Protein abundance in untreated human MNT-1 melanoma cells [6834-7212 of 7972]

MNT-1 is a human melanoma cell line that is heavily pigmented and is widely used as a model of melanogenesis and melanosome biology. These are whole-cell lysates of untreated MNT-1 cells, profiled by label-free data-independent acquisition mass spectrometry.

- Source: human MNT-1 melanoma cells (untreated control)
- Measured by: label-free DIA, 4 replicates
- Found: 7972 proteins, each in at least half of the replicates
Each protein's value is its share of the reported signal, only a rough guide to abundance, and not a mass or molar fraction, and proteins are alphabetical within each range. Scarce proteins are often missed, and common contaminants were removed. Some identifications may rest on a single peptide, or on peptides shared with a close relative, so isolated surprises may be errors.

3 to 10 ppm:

| Gene | Description |
| --- | --- |
| ABCA2 | ATP-binding cassette sub-family A member 2 |
| ABCC3 | ATP-binding cassette sub-family C member 3 |
| ABCD4 | Lysosomal cobalamin transporter ABCD4 |
| ACP6 | Lysophosphatidic acid phosphatase type 6 |
| ACSL6 | Long-chain-fatty-acid--CoA ligase 6 |
| ADCY2 | Adenylate cyclase type 2 |
| AGTPBP1 | Cytosolic carboxypeptidase 1 |
| ALKBH1 | Nucleic acid dioxygenase ALKBH1 |
| AMD1 | S-adenosylmethionine decarboxylase proenzyme |
| ANKRD49 | Ankyrin repeat domain-containing protein 49 |
| ANKRD9 | Ankyrin repeat domain-containing protein 9 |
| ANTKMT | Adenine nucleotide translocase lysine N-methyltransferase |
| ANTXR1 | Anthrax toxin receptor 1 |
| ANXA3 | Annexin A3 |
| APBA3 | Amyloid-beta A4 precursor protein-binding family A member 3 |
| ARHGAP10 | Rho GTPase-activating protein 10 |
| ARHGAP11A | Rho GTPase-activating protein 11A |
| ARHGAP26 | Rho GTPase-activating protein 26 |
| ARHGAP39 | Rho GTPase-activating protein 39 |
| ARID1A | AT-rich interactive domain-containing protein 1A |
| ATAT1 | Alpha-tubulin N-acetyltransferase 1 |
| ATF2 | Cyclic AMP-dependent transcription factor ATF-2 |
| ATG4B | Cysteine protease ATG4B |
| ATP1A4 | Sodium/potassium-transporting ATPase subunit alpha-4 |
| ATP7B | Copper-transporting ATPase 2 |
| ATP9B | Probable phospholipid-transporting ATPase IIB |
| ATRIP | ATR-interacting protein |
| B3GALT6 | Beta-1,3-galactosyltransferase 6 |
| BANP | Protein BANP |
| BBS9 | Protein PTHB1 |
| BICC1 | Protein bicaudal C homolog 1 |
| BICRA | BRD4-interacting chromatin-remodeling complex-associated protein |
| BLZF1 | Golgin-45 |
| BNIP3L | BCL2/adenovirus E1B 19 kDa protein-interacting protein 3-like |
| BORCS7 | BLOC-1-related complex subunit 7 |
| BRF1 | Transcription factor IIIB 90 kDa subunit |
| BRSK2 | Serine/threonine-protein kinase BRSK2 |
| C1GALT1 | Glycoprotein-N-acetylgalactosamine 3-beta-galactosyltransferase 1 |
| C1orf43 | Protein C1orf43 |
| C6orf136 | Uncharacterized protein C6orf136 |
| CACHD1 | VWFA and cache domain-containing protein 1 |
| CACNA2D2 | Voltage-dependent calcium channel subunit alpha-2/delta-2 |
| CADM4 | Cell adhesion molecule 4 |
| CAMKK1 | Calcium/calmodulin-dependent protein kinase kinase 1 |
| CBFA2T3 | Protein CBFA2T3 |
| CCDC14 | Coiled-coil domain-containing protein 14 |
| CCDC82 | Coiled-coil domain-containing protein 82 |
| CD82 | CD82 antigen |
| CDKN1A | Cyclin-dependent kinase inhibitor 1 |
| CENPI | Centromere protein I |
| CENPN | Centromere protein N |
| CENPO | Centromere protein O |
| CEP152 | Centrosomal protein of 152 kDa |
| CHCHD5 | Coiled-coil-helix-coiled-coil-helix domain-containing protein 5 |
| CHST6 | Carbohydrate sulfotransferase 6 |
| CLASRP | CLK4-associating serine/arginine rich protein |
| CLIP4 | CAP-Gly domain-containing linker protein 4 |
| CLMN | Calmin |
| CNTFR | Ciliary neurotrophic factor receptor subunit alpha |
| COX10 | Protoheme IX farnesyltransferase, mitochondrial |
| CSF1 | Macrophage colony-stimulating factor 1 |
| CTIF | CBP80/20-dependent translation initiation factor |
| CUEDC2 | CUE domain-containing protein 2 |
| CYBA | Cytochrome b-245 light chain |
| DALRD3 | DALR anticodon-binding domain-containing protein 3 |
| DCAF16 | DDB1- and CUL4-associated factor 16 |
| DDX11 | ATP-dependent DNA helicase DDX11 |
| DDX19B | ATP-dependent RNA helicase DDX19B |
| DENND6A | Protein DENND6A |
| DHRS1 | Dehydrogenase/reductase SDR family member 1 |
| DIPK1A | Divergent protein kinase domain 1A |
| DMD | Dystrophin |
| DYNC2LI1 | Cytoplasmic dynein 2 light intermediate chain 1 |
| DYNLT2B | Dynein light chain Tctex-type protein 2B |
| EDEM2 | ER degradation-enhancing alpha-mannosidase-like protein 2 |
| EDIL3 | EGF-like repeat and discoidin I-like domain-containing protein 3 |
| EEF1AKMT4 | EEF1A lysine methyltransferase 4 |
| EIF4EBP2 | Eukaryotic translation initiation factor 4E-binding protein 2 |
| ELAVL2 | ELAV-like protein 2 |
| ELOVL7 | Very long chain fatty acid elongase 7 |
| ENGASE | Cytosolic endo-beta-N-acetylglucosaminidase |
| ENSEMBL:ENSBTAP00000016046 |  |
| ENSEMBL:ENSBTAP00000018229 |  |
| ENTPD6 | Ectonucleoside triphosphate diphosphohydrolase 6 |
| EPHA3 | Ephrin type-A receptor 3 |
| ERO1B | ERO1-like protein beta |
| ETV5 | ETS translocation variant 5 |
| FAHD2B | Oxaloacetate tautomerase FAHD2B, mitochondrial |
| FAM13B | Protein FAM13B |
| FAM171A1 | Protein FAM171A1 |
| FAM219B | Protein FAM219B |
| FAM234A | Protein FAM234A |
| FAM76B | Protein FAM76B |
| FARP2 | FERM, ARHGEF and pleckstrin domain-containing protein 2 |
| FBH1 | F-box DNA helicase 1 |
| FBXL3 | F-box/LRR-repeat protein 3 |
| FBXO21 | F-box only protein 21 |
| FIZ1 | Flt3-interacting zinc finger protein 1 |
| FKBP1B | Peptidyl-prolyl cis-trans isomerase FKBP1B |
| FMO4 | Dimethylaniline monooxygenase [N-oxide-forming] 4 |
| FNIP1 | Folliculin-interacting protein 1 |
| FRRS1 | Ferric-chelate reductase 1 |
| FUT11 | GDP-fucose protein O-fucosyltransferase 4 |
| GIGYF1 | GRB10-interacting GYF protein 1 |
| GLRX2 | Glutaredoxin-2, mitochondrial |
| GNA12 | Guanine nucleotide-binding protein subunit alpha-12 |
| GNA14 | Guanine nucleotide-binding protein subunit alpha-14 |
| GPATCH2 | G patch domain-containing protein 2 |
| GPRASP2 | G-protein coupled receptor-associated sorting protein 2 |
| GPT2 | Alanine aminotransferase 2 |
| GUCY1B1 | Guanylate cyclase soluble subunit beta-1 |
| H1-0 | Histone H1.0 |
| H6PD | GDH/6PGL endoplasmic bifunctional protein |
| HDAC8 | Histone deacetylase 8 |
| HEG1 | Protein HEG homolog 1 |
| HLA-F | HLA class I histocompatibility antigen, alpha chain F |
| HMBOX1 | Homeobox-containing protein 1 |
| HOOK1 | Protein Hook homolog 1 |
| HROB | Homologous recombination OB-fold protein |
| ICE2 | Little elongation complex subunit 2 |
| IFFO1 | Non-homologous end joining factor IFFO1 |
| IFRD1 | Interferon-related developmental regulator 1 |
| IFT140 | Intraflagellar transport protein 140 homolog |
| IFT52 | Intraflagellar transport protein 52 homolog |
| IFT70A | Intraflagellar transport protein 70A |
| IFT88 | Intraflagellar transport protein 88 homolog |
| ILRUN | Protein ILRUN |
| IRF3 | Interferon regulatory factor 3 |
| ITGA3 | Integrin alpha-3 |
| ITM2B | Integral membrane protein 2B |
| JAK2 | Tyrosine-protein kinase JAK2 |
| KANSL1 | KAT8 regulatory NSL complex subunit 1 |
| KANSL2 | KAT8 regulatory NSL complex subunit 2 |
| KANSL3 | KAT8 regulatory NSL complex subunit 3 |
| KAT2A | Histone acetyltransferase KAT2A |
| KAT6A | Histone acetyltransferase KAT6A |
| KATNBL1 | KATNB1-like protein 1 |
| KHNYN | Protein KHNYN |
| KIAA1671 | Uncharacterized protein KIAA1671 |
| KIF20B | Kinesin-like protein KIF20B |
| KLF13 | Krueppel-like factor 13 |
| KLHL15 | Kelch-like protein 15 |
| KLHL20 | Kelch-like protein 20 |
| KLHL26 | Kelch-like protein 26 |
| KLHL42 | Kelch-like protein 42 |
| KMT2A | Histone-lysine N-methyltransferase 2A |
| KMT2D | Histone-lysine N-methyltransferase 2D |
| KRBA1 | Protein KRBA1 |
| KRT18 | Keratin, type I cytoskeletal 18 |
| L3MBTL3 | Lethal(3)malignant brain tumor-like protein 3 |
| LAMA5 | Laminin subunit alpha-5 |
| LAMTOR4 | Ragulator complex protein LAMTOR4 |
| LARP1B | La-related protein 1B |
| LDB2/LDB1 | LIM domain-binding protein 2 |
| LIN54 | Protein lin-54 homolog |
| LIPT1 | Lipoyl amidotransferase LIPT1, mitochondrial |
| LMBRD2 | G-protein coupled receptor-associated protein LMBRD2 |
| LPAR1 | Lysophosphatidic acid receptor 1 |
| LRCH4 | Leucine-rich repeat and calponin homology domain-containing protein 4 |
| LRP6 | Low-density lipoprotein receptor-related protein 6 |
| MAGI1 | Membrane-associated guanylate kinase, WW and PDZ domain-containing protein 1 |
| MAN1A1 | Mannosyl-oligosaccharide 1,2-alpha-mannosidase IA |
| MAP1A | Microtubule-associated protein 1A |
| MAP9 | Microtubule-associated protein 9 |
| MAPK7 | Mitogen-activated protein kinase 7 |
| MBD4 | Methyl-CpG-binding domain protein 4 |
| MBIP | MAP3K12-binding inhibitory protein 1 |
| MBOAT1 | Membrane-bound glycerophospholipid O-acyltransferase 1 |
| MCRS1 | Microspherule protein 1 |
| MED7 | Mediator of RNA polymerase II transcription subunit 7 |
| MFSD6 | Major facilitator superfamily domain-containing protein 6 |
| MID1IP1 | Mid1-interacting protein 1 |
| MIF4GD | MIF4G domain-containing protein |
| MINK1 | Misshapen-like kinase 1 |
| MND1 | Meiotic nuclear division protein 1 homolog |
| MON1A | Vacuolar fusion protein MON1 homolog A |
| MOSPD1 | Motile sperm domain-containing protein 1 |
| MPP7 | MAGUK p55 subfamily member 7 |
| MRM2 | rRNA methyltransferase 2, mitochondrial |
| MROH1 | Maestro heat-like repeat-containing protein family member 1 |
| MRPL27 | Large ribosomal subunit protein bL27m |
| MRPS12 | Small ribosomal subunit protein uS12m |
| MTG2 | Mitochondrial ribosome-associated GTPase 2 |
| MUS81 | Structure-specific endonuclease subunit MUS81 |
| MYO9A | Unconventional myosin-IXa |
| NBEAL2 | Neurobeachin-like protein 2 |
| NCAM1 | Neural cell adhesion molecule 1 |
| NDUFAF6 | NADH dehydrogenase (ubiquinone) complex I, assembly factor 6 |
| NDUFAF8 | NADH dehydrogenase [ubiquinone] 1 alpha subcomplex assembly factor 8 |
| NECTIN3 | Nectin-3 |
| NEK6 | Serine/threonine-protein kinase Nek6 |
| NEU3 | Sialidase-3 |
| NEURL4 | Neuralized-like protein 4 |
| NFYA | Nuclear transcription factor Y subunit alpha |
| NMRK1 | Nicotinamide riboside kinase 1 |
| NOL12 | Nucleolar protein 12 |
| NPAT | Protein NPAT |
| NPR2 | Atrial natriuretic peptide receptor 2 |
| NR1H2 | Oxysterols receptor LXR-beta |
| NR2C1 | Nuclear receptor subfamily 2 group C member 1 |
| NR2F6 | Nuclear receptor subfamily 2 group F member 6 |
| NR4A1 | Nuclear receptor subfamily 4immunitygroup A member 1 |
| OBI1 | ORC ubiquitin ligase 1 |
| OSBPL6 | Oxysterol-binding protein-related protein 6 |
| OSER1 | Oxidative stress-responsive serine-rich protein 1 |
| OXLD1 | Oxidoreductase-like domain-containing protein 1 |
| P2RX4 | P2X purinoceptor 4 |
| PABIR1 | PPP2R1A-PPP2R2A-interacting phosphatase regulator 1 |
| PACS2 | Phosphofurin acidic cluster sorting protein 2 |
| PARP2 | Poly [ADP-ribose] polymerase 2 |
| PARPBP | PCNA-interacting partner |
| PASK | PAS domain-containing serine/threonine-protein kinase |
| PBX2 | Pre-B-cell leukemia transcription factor 2 |
| PCBP3 | Poly(rC)-binding protein 3 |
| PCNX3 | Pecanex-like protein 3 |
| PDSS2 | All trans-polyprenyl-diphosphate synthase PDSS2 |
| PGGHG | Protein-glucosylgalactosylhydroxylysine glucosidase |
| PHACTR2 | Phosphatase and actin regulator 2 |
| PIBF1 | Progesterone-induced-blocking factor 1 |
| PIEZO1 | Piezo-type mechanosensitive ion channel component 1 |
| PIGG | GPI ethanolamine phosphate transferase 2, catalytic subunit |
| PIGH | Phosphatidylinositol N-acetylglucosaminyltransferase subunit H |
| PIGX | GPI alpha-1,4-mannosyltransferase I, stabilizing subunit |
| PIK3R3 | Phosphatidylinositol 3-kinase regulatory subunit gamma |
| PIP5K1C | Phosphatidylinositol 4-phosphate 5-kinase type-1 gamma |
| PLEKHA8 | Pleckstrin homology domain-containing family A member 8 |
| PLEKHM1 | Pleckstrin homology domain-containing family M member 1 |
| PLPP2 | Phospholipid phosphatase 2 |
| PNISR | Arginine/serine-rich protein PNISR |
| PNPLA2 | Patatin-like phospholipase domain-containing protein 2 |
| POC1B | POC1 centriolar protein homolog B |
| PODXL | Podocalyxin |
| POT1 | Protection of telomeres protein 1 |
| PPFIA3 | Liprin-alpha-3 |
| PPM1E | Protein phosphatase 1E |
| PPP1R35 | Protein phosphatase 1 regulatory subunit 35 |
| PPP1R9A | Neurabin-1 |
| PPP2R3C | Serine/threonine-protein phosphatase 2A regulatory subunit B'' subunit gamma |
| PRKAA2 | 5'-AMP-activated protein kinase catalytic subunit alpha-2 |
| PRR12 | Proline-rich protein 12 |
| PRR5 | Proline-rich protein 5 |
| PSMC3IP | Homologous-pairing protein 2 homolog |
| PTEN | Phosphatidylinositol 3,4,5-trisphosphate 3-phosphatase and dual-specificity protein phosphatase PTEN |
| PTK7 | Inactive tyrosine-protein kinase 7 |
| PYROXD1 | Pyridine nucleotide-disulfide oxidoreductase domain-containing protein 1 |
| RAB17 | Ras-related protein Rab-17 |
| RAB36 | Ras-related protein Rab-36 |
| RAB3IP | Rab-3A-interacting protein |
| RAB5IF | GEL complex subunit OPTI |
| RAD51D | DNA repair protein RAD51 homolog 4 |
| RAD54B | DNA repair and recombination protein RAD54B |
| RASA2 | Ras GTPase-activating protein 2 |
| RBM45 | RNA-binding protein 45 |
| RCAN1 | Calcipressin-1 |
| REEP6 | Receptor expression-enhancing protein 6 |
| RFNG | Beta-1,3-N-acetylglucosaminyltransferase radical fringe |
| RGS12 | Regulator of G-protein signaling 12 |
| RGS20 | Regulator of G-protein signaling 20 |
| RHCE/RHD | Blood group Rh(CE) polypeptide |
| RIGI | Antiviral innate immune response receptor RIG-I |
| RLIM | E3 ubiquitin-protein ligase RLIM |
| RNF121 | E3 ubiquitin ligase RNF121 |
| RNF138 | E3 ubiquitin-protein ligase RNF138 |
| RNF34 | E3 ubiquitin-protein ligase RNF34 |
| RNFT1 | E3 ubiquitin-protein ligase RNFT1 |
| RP9 | Retinitis pigmentosa 9 protein |
| RPGR | X-linked retinitis pigmentosa GTPase regulator |
| RPS6KA4 | Ribosomal protein S6 kinase alpha-4 |
| RPS6KC1 | Ribosomal protein S6 kinase delta-1 |
| RSBN1 | Lysine-specific demethylase 9 |
| RSPRY1 | RING finger and SPRY domain-containing protein 1 |
| RTEL1 | Regulator of telomere elongation helicase 1 |
| RUFY3 | Protein RUFY3 |
| RUNDC1 | RUN domain-containing protein 1 |
| SAMD9L | Sterile alpha motif domain-containing protein 9-like |
| SAP30 | Histone deacetylase complex subunit SAP30 |
| SDC3 | Syndecan-3 |
| SENP5 | Sentrin-specific protease 5 |
| SERINC3 | Serine incorporator 3 |
| SERPINE2 | Glia-derived nexin |
| SESN2 | Sestrin-2 |
| SFRP1 | Secreted frizzled-related protein 1 |
| SGK3 | Serine/threonine-protein kinase Sgk3 |
| SH3TC1 | SH3 domain and tetratricopeptide repeat-containing protein 1 |
| SHARPIN | Sharpin |
| SHQ1 | Protein SHQ1 homolog |
| SIKE1 | Suppressor of IKBKE 1 |
| SLC19A1 | Reduced folate transporter |
| SLC25A29 | Mitochondrial basic amino acids transporter |
| SLC2A8 | Solute carrier family 2, facilitated glucose transporter member 8 |
| SLC35A1 | CMP-sialic acid transporter |
| SLC35B3 | Adenosine 3'-phospho 5'-phosphosulfate transporter 2 |
| SLC35C2 | Solute carrier family 35 member C2 |
| SLC39A13 | Zinc transporter ZIP13 |
| SLC39A8 | Metal cation symporter ZIP8 |
| SLC66A2 | Solute carrier family 66 member 2 |
| SLC7A8 | Large neutral amino acids transporter small subunit 2 |
| SLC8A1 | Sodium/calcium exchanger 1 |
| SMAD1 | Mothers against decapentaplegic homolog 1 |
| SNX13 | Sorting nexin-13 |
| SNX25 | Sorting nexin-25 |
| SOX13 | Transcription factor SOX-13 |
| SPHK2 | Sphingosine kinase 2 |
| SPPL2B | Signal peptide peptidase-like 2B |
| SS18 | Protein SSXT |
| ST3GAL5 | Lactosylceramide alpha-2,3-sialyltransferase |
| STBD1 | Starch-binding domain-containing protein 1 |
| SUFU | Suppressor of fused homolog |
| SUV39H1 | Histone-lysine N-methyltransferase SUV39H1 |
| SYNE1 | Nesprin-1 |
| TAF5L | TAF5-like RNA polymerase II p300/CBP-associated factor-associated factor 65 kDa subunit 5L |
| TARBP1 | tRNA (guanosine(18)-2'-O)-methyltransferase TARBP1 |
| TASP1 | Threonine aspartase 1 |
| TCEAL8 | Transcription elongation factor A protein-like 8 |
| TCF12 | Transcription factor 12 |
| TCTN3 | Tectonic-3 |
| TENT2 | Poly(A) RNA polymerase GLD2 |
| TFAP2C | Transcription factor AP-2 gamma |
| TGIF1 | Homeobox protein TGIF1 |
| TGS1 | Trimethylguanosine synthase |
| TIAM2 | Rho guanine nucleotide exchange factor TIAM2 |
| TIMP2 | Metalloproteinase inhibitor 2 |
| TLCD4 | TLC domain-containing protein 4 |
| TLR3 | Toll-like receptor 3 |
| TM2D1 | TM2 domain-containing protein 1 |
| TMCO4 | Transmembrane and coiled-coil domain-containing protein 4 |
| TMEM14C | Transmembrane protein 14C |
| TMEM219 | Insulin-like growth factor-binding protein 3 receptor |
| TMEM248 | Transmembrane protein 248 |
| TMEM51 | Transmembrane protein 51 |
| TMEM54 | Transmembrane protein 54 |
| TMEM68 | DGAT1/2-independent enzyme synthesizing storage lipids |
| TNFRSF14 | Tumor necrosis factor receptor superfamily member 14 |
| TNIP1 | TNFAIP3-interacting protein 1 |
| TOPORS | E3 ubiquitin-protein ligase Topors |
| TOR2A | Torsin-2A |
| TRAF7 | E3 ubiquitin-protein ligase TRAF7 |
| TRIM14 | Tripartite motif-containing protein 14 |
| TRIM62 | E3 ubiquitin-protein ligase TRIM62 |
| TRIM63 | E3 ubiquitin-protein ligase TRIM63 |
| TRMT13 | tRNA:m(4)X modification enzyme TRM13 homolog |
| TROAP | Tastin |
| TRPS1 | Zinc finger transcription factor Trps1 |
| TTC7B | Tetratricopeptide repeat protein 7B |
| TTN | Titin |
| TWNK | Twinkle mtDNA helicase |
| TXNDC16 | Thioredoxin domain-containing protein 16 |
| TYW3 | tRNA wybutosine-synthesizing protein 3 homolog |
| UACA | Uveal autoantigen with coiled-coil domains and ankyrin repeats |
| UBE2E2 | Ubiquitin-conjugating enzyme E2 E2 |
| UBE3B | Ubiquitin-protein ligase E3B |
| UGGT2 | UDP-glucose:glycoprotein glucosyltransferase 2 |
| USP20 | Ubiquitin carboxyl-terminal hydrolase 20 |
| USP28 | Ubiquitin carboxyl-terminal hydrolase 28 |
| USP37 | Ubiquitin carboxyl-terminal hydrolase 37 |
| VHL | von Hippel-Lindau disease tumor suppressor |
| WDR19 | WD repeat-containing protein 19 |
| WNK2 | Serine/threonine-protein kinase WNK2 |
| WRAP73 | WD repeat-containing protein WRAP73 |
| XPA | DNA repair protein complementing XP-A cells |
| XYLT2 | Xylosyltransferase 2 |
| YEATS2 | YEATS domain-containing protein 2 |
| ZBTB11 | Zinc finger and BTB domain-containing protein 11 |
| ZBTB7B | Zinc finger and BTB domain-containing protein 7B |
| ZCCHC10 | Zinc finger CCHC domain-containing protein 10 |
| ZDBF2 | DBF4-type zinc finger-containing protein 2 |
| ZER1 | Protein zer-1 homolog |
| ZKSCAN8 | Zinc finger protein with KRAB and SCAN domains 8 |
| ZNF131 | Zinc finger protein 131 |
| ZNF217 | Zinc finger protein 217 |
| ZNF281 | Zinc finger protein 281 |
| ZNF330 | Zinc finger protein 330 |
| ZNF462 | Zinc finger protein 462 |
| ZNF629 | Zinc finger protein 629 |
| ZNF672 | Zinc finger protein 672 |
| ZNF808 | Zinc finger protein 808 |
| ZNF830 | Zinc finger protein 830 |
| ZNG1F/ZNG1C/ZNG1E/… | Zinc-regulated GTPase metalloprotein activator 1F |
| ZZZ3 | ZZ-type zinc finger-containing protein 3 |